## U3 small nucleolar ribonucleoprotein protein IMP4 (NCU04243) in Neurospora crassa

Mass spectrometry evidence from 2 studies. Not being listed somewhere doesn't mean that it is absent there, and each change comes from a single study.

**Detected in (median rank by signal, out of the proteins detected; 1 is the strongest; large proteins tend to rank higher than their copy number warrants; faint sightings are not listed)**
* conidia: #1800 of 3600 (1 study)
* cultured cells: #1800 of 2800 (1 study)
* mycelium: #2500 of 3600 (1 study)